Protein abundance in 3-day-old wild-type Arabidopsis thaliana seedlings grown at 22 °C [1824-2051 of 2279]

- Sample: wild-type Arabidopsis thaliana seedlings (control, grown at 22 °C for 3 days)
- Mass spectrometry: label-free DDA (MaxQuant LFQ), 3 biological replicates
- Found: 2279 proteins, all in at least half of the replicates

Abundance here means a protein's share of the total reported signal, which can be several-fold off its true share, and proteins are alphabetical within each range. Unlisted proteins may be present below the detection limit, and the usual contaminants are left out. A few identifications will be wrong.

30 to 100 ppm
Gene	Description
AAO1	Indole-3-acetaldehyde oxidase
AATP1	ADP,ATP carrier protein 1, chloroplastic
ABCF3	ABC transporter F family member 3
ABCG36/ABCG35	ABC transporter G family member 36
ACA8	Calcium-transporting ATPase 8, plasma membrane-type
AGT2	Alanine--glyoxylate aminotransferase 2 homolog 1, mitochondrial
AIP1-2	Actin-interacting protein 1-2
ALS	Acetolactate synthase, chloroplastic
APS2	ATP sulfurylase 2
At1g07040	2-oxoadipate dioxygenase/decarboxylase, chloroplastic
At1g30070	Calcyclin-binding protein
At1g36730	Probable eukaryotic translation initiation factor 5-1
At1g54500	At1g54500/F20D21_31
At1g65820	Glutathione S-transferase 3, mitochondrial
At1g69510	cAMP-regulated phosphoprotein 19-related protein
At1g78150	AT1G78150 protein
At1g78830	EP1-like glycoprotein 2
At1g79010	NADH dehydrogenase [ubiquinone] iron-sulfur protein 8-A, mitochondrial
At2g20280	Zinc finger CCCH domain-containing protein 21
At2g26230	Uricase
At2g28430	At2g28430/T1B3.5
At2g35040	AICARFT/IMPCHase bienzyme family protein
At2g44050	6,7-dimethyl-8-ribityllumazine synthase, chloroplastic
At2g46140	Desiccation-related protein At2g46140
At3g13160	Small ribosomal subunit protein mS79 (rPPR3b)
At3g23300/At4g14360	Probable methyltransferase PMT1
At3g59040	Pentatricopeptide repeat-containing protein At3g59040
At4g01700	At4g01700
At4g30620	Nucleoid-associated protein At4g30620, chloroplastic
At4g36750	Probable NAD(P)H dehydrogenase (quinone) FQR1-like 2
At5g03820/At5g03810	GDSL esterase/lipase At5g03820
At5g11680	Classical AGP protein
At5g15610	Eukaryotic translation initiation factor 3 subunit M
At5g27450	Mevalonate kinase
At5g38830	Cysteine--tRNA ligase 2, cytoplasmic
At5g42100	Glucan endo-1,3-beta-glucosidase 10
BCA5	Beta carbonic anhydrase 5, chloroplastic
BGAL8	Beta-galactosidase 8
CBF5	H/ACA ribonucleoprotein complex subunit 4
CLO/GFL	110 kDa U5 small nuclear ribonucleoprotein component CLO
CLPP2	ATP-dependent Clp protease proteolytic subunit 2, mitochondrial
COQ9	Ubiquinone biosynthesis protein
COX5B-2	Cytochrome c oxidase subunit 5b-2, mitochondrial
CPFTSY	Cell division protein FtsY homolog, chloroplastic
CRR6	Protein CHLORORESPIRATORY REDUCTION 6, chloroplastic
CSN1	COP9 signalosome complex subunit 1
CSN4	COP9 signalosome complex subunit 4
CUTA	Protein CutA, chloroplastic
CYCLASE1/CYCLASE3	Cyclase-like protein 1
CYP19-4	Peptidyl-prolyl cis-trans isomerase CYP19-4
DEGP1	Protease Do-like 1, chloroplastic
DRP1C	Phragmoplastin DRP1C
DRP2A	Dynamin-2A
DRP3A	Dynamin-related protein 3A
DSK2B	Ubiquitin domain-containing protein DSK2b
ECA4/ECA1	Calcium-transporting ATPase 4, endoplasmic reticulum-type
EIF4B3	Eukaryotic translation initiation factor 4B3
EMB1865	CRS1 / YhbY (CRM) domain-containing protein
F17A17.15	Putative RNA-binding protein
F6D8.27	F6D8.27 protein
F6I1.15	At1g16880
FTSH11	ATP-dependent zinc metalloprotease FTSH 11, chloroplastic/mitochondrial
GAMMACA3	Gamma carbonic anhydrase 3, mitochondrial
GLU2	Ferredoxin-dependent glutamate synthase 2, chloroplastic
GLUTRBP	Glutamyl-tRNA reductase-binding protein, chloroplastic
GPAT4	Glycerol-3-phosphate 2-O-acyltransferase 4
GSTL2	Glutathione S-transferase L2, chloroplastic
GSTU16	Glutathione S-transferase U16
GSTU7	Glutathione S-transferase U7
GWD3	Phosphoglucan, water dikinase, chloroplastic
HGO	Homogentisate 1,2-dioxygenase
HLB1	Protein HLB1
HON4	At3g18035
HSK	Homoserine kinase
HSP17.6B	17.6 kDa class I heat shock protein 2
HSP17.7	17.7 kDa class II heat shock protein
HSP23.6	23.6 kDa heat shock protein, mitochondrial
IGPS	Indole-3-glycerol phosphate synthase, chloroplastic
LACS4	Long chain acyl-CoA synthetase 4
LACS9	Long chain acyl-CoA synthetase 9, chloroplastic
LIR1	Light-regulated protein 1, chloroplastic
LOG8	Cytokinin riboside 5'-monophosphate phosphoribohydrolase LOG8
LSM3B	Sm-like protein LSM3B
MCD7.8	Pyruvate kinase
MOS11	Protein MODIFIER OF SNC1 11
MRO11.7	GPI-anchored adhesin-like protein
MSBP1	Membrane steroid-binding protein 1
MSJ1.9	2-nitropropane dioxygenase-like protein
MUL3.12	L-dopachrome isomerase
NQR	ARP protein
OASC	Cysteine synthase, mitochondrial
OEP61	Outer envelope protein 61
OST1A	Dolichyl-diphosphooligosaccharide--protein glycosyltransferase subunit 1A
OVA2	Isoleucine--tRNA ligase, chloroplastic/mitochondrial
PAP1	Probable plastid-lipid-associated protein 1, chloroplastic
PAT	Bifunctional aspartate aminotransferase and glutamate/aspartate-prephenate aminotransferase
PDC2/PDC1	Pyruvate decarboxylase 2
PERK1	Proline-rich receptor-like protein kinase PERK1
PLDDELTA	Phospholipase D delta
PRMT11	Protein arginine N-methyltransferase 1.1
PTAC5	Protein disulfide isomerase pTAC5, chloroplastic
PTEN2A	Phosphatidylinositol 3,4,5-trisphosphate 3-phosphatase and protein-tyrosine-phosphatase PTEN2A
PUR2	Phosphoribosylamine--glycine ligase, chloroplastic
PUR7	Phosphoribosylaminoimidazole-succinocarboxamide synthase, chloroplastic
PXG1	Peroxygenase 1
PXM16	Insulin-degrading enzyme-like 1, peroxisomal
PYRD	Dihydroorotate dehydrogenase (quinone), mitochondrial
RABA1B	Ras-related protein RABA1b
RABD1	Ras-related protein RABD1
RABG3A	Ras-related protein RABG3a
RBG3	Glycine-rich RNA-binding protein 3, mitochondrial
RBP45A	Polyadenylate-binding protein RBP45A
RBP47B	Polyadenylate-binding protein RBP47B
RCE1	NEDD8-conjugating enzyme Ubc12
RD19A	Cysteine protease RD19A
RICE1	Protein RISC-INTERACTING CLEARING 3'-5' EXORIBONUCLEASE 1
RPL19C	Large ribosomal subunit protein eL19y
SCPL26	Serine carboxypeptidase-like 26
SCPL49	Serine carboxypeptidase-like 49
SDRA	Short-chain dehydrogenase/reductase SDRA
T21B14.10	GTPase Der
TGG4	Myrosinase 4
TMK4	Receptor-like kinase TMK4
TOM6	Mitochondrial import receptor subunit TOM6 homolog
TRAPPC3	Trafficking protein particle complex subunit
TUBB1	Tubulin beta-1 chain
TUBB7	Tubulin beta-7 chain
UAH	Ureidoglycolate hydrolase
UGT75D1	UDP-glycosyltransferase 75D1
VLN4	Villin-4
VPS32.2/VPS32.1	Vacuolar protein sorting-associated protein 32 homolog 2
VTE4	Tocopherol O-methyltransferase, chloroplastic
XTH15	Xyloglucan endotransglucosylase/hydrolase protein 15
ycf4	Photosystem I assembly protein Ycf4
YMF19	ATP synthase protein YMF19

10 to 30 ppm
Gene	Protein name
4CLL7	4-coumarate--CoA ligase-like 7
ADT2	Arogenate dehydratase/prephenate dehydratase 2, chloroplastic
AHA11	ATPase 11, plasma membrane-type
AKHSDH2	Bifunctional aspartokinase/homoserine dehydrogenase 2, chloroplastic
ALDH3I1	Aldehyde dehydrogenase family 3 member I1, chloroplastic
ALY3	THO complex subunit 4C
APP2	Aminopeptidase P2
ARP4	Actin-related protein 4
At1g05350	Ubiquitin-like modifier-activating enzyme 5
At1g16790	At1g16790
At1g21440	At1g21440
At1g30470	SIT4 phosphatase-associated family protein
At1g62080	UPF0540 protein At1g62080
At1g65270	ER membrane protein complex subunit 10
At1g73110	Ribulose bisphosphate carboxylase/oxygenase activase, chloroplastic
At2g24420	AT2G24420 protein
At2g39670	At2g39670/F17A14.4
At2g45990	Ribosomal RNA small subunit methyltransferase G
At3g14220	GDSL esterase/lipase At3g14220
At3g28300/At3g28290	UPF0496 protein At3g28300
At4g17560	Large ribosomal subunit protein bL19cz
BGLU25	Probable inactive beta-glucosidase 25
CSP3	Cold shock domain-containing protein 3
CYP97A3	Protein LUTEIN DEFICIENT 5, chloroplastic
DAAT	D-amino-acid transaminase, chloroplastic
DCD	Bifunctional D-cysteine desulfhydrase/1-aminocyclopropane-1-carboxylate deaminase, mitochondrial
DEK4	DEK domain-containing chromatin-associated protein 4
DNAJ	At2g20560/T13C7.15
ECI2	Enoyl-CoA delta isomerase 2, peroxisomal
EMB2369	Leucine--tRNA ligase, chloroplastic/mitochondrial
ENODL14	Early nodulin-like protein 14
F22I13.120	Uncharacterized protein AT4g38350
F5A13.5	Putative pectinesterase
FER	Receptor-like protein kinase FERONIA
FLAP1	FLUCTUATING-LIGHT-ACCLIMATION protein 1, chloroplastic
FUC95A	Alpha-L-fucosidase 2
GASA4	Gibberellin-regulated protein 4
GBPL3	Guanylate-binding family protein
GGP1	Gamma-glutamyl peptidase 1
GLN1-2	Glutamine synthetase cytosolic isozyme 1-2
GSTU17	Glutathione S-transferase U17
HIR1	Hypersensitive-induced response protein 1
HSP17.6	17.6 kDa class II heat shock protein
KDSB	3-deoxy-manno-octulosonate cytidylyltransferase, mitochondrial
LA1	La protein 1
LRX4/LRX3	Leucine-rich repeat extensin-like protein 4
LSM6B/LSM6A	Sm-like protein LSM36B
LTI65	Low-temperature-induced 65 kDa protein
LTL1	GDSL esterase/lipase LTL1
MJC20.26	Prostaglandin E synthase 2
MLP3.11	MLP3.11 protein
MRF1	MA3 DOMAIN-CONTAINING TRANSLATION REGULATORY FACTOR 1
NAD-ME1	NAD-dependent malic enzyme 1, mitochondrial
NDC1	Alternative NAD(P)H-ubiquinone oxidoreductase C1, chloroplastic/mitochondrial
NFYC3/NFYC9	Nuclear transcription factor Y subunit C-3
NIA1	Nitrate reductase [NADH] 1
OPR1/OPR2	12-oxophytodienoate reductase 1
ORP3B	Oxysterol-binding protein-related protein 3B
PDIL5-2	Protein disulfide-isomerase 5-2
PER7	Peroxidase 7
PER73	Peroxidase 73
PHS2	Alpha-glucan phosphorylase 2, cytosolic
PIP	Proline iminopeptidase
PP2AA3	Serine/threonine-protein phosphatase 2A 65 kDa regulatory subunit A gamma isoform
PPC3-1.2	Probable protein phosphatase 2C 20
PPD4	PsbP domain-containing protein 4, chloroplastic
PRFB1	Peptide chain release factor PrfB1, chloroplastic
PRORP1	Proteinaceous RNase P 1, chloroplastic/mitochondrial
PRP39-1	Pre-mRNA-processing factor 39-1
PTAC14	Protein PLASTID TRANSCRIPTIONALLY ACTIVE 14
PURA1	Transcription factor Pur-alpha 1
PUX5	Plant UBX domain-containing protein 5
RABA2C/RABA2B/RABA2D	Ras-related protein RABA2c
RH26	DEAD-box ATP-dependent RNA helicase 26
RH50	DEAD-box ATP-dependent RNA helicase 50
RHIP1	RGS1-HXK1-interacting protein 1
ROQH	At4g31530
RPN2B	26S proteasome non-ATPase regulatory subunit 1 homolog B
SAMC1	S-adenosylmethionine carrier 1, chloroplastic/mitochondrial
SDR1	(+)-neomenthol dehydrogenase
SMT1	Cycloartenol-C-24-methyltransferase
SS1	Starch synthase 1, chloroplastic/amyloplastic
SSL8	Protein STRICTOSIDINE SYNTHASE-LIKE 8
STL2P	SEC12-like protein 2
STR4A	Rhodanese-like domain-containing protein 4A, chloroplastic
SYNO	Asparagine--tRNA ligase, chloroplastic/mitochondrial
TIC100	Protein TIC 100
TMN7/TMN6	Transmembrane 9 superfamily member 7
TPC1	Two pore calcium channel protein 1
TRM112A	Multifunctional methyltransferase subunit TRM112 homolog A
UGT73B4/UGT73B5	UDP-glycosyltransferase 73B4
UGT89C1	Flavonol 7-O-rhamnosyltransferase
VSP3	Acid phosphatase-like protein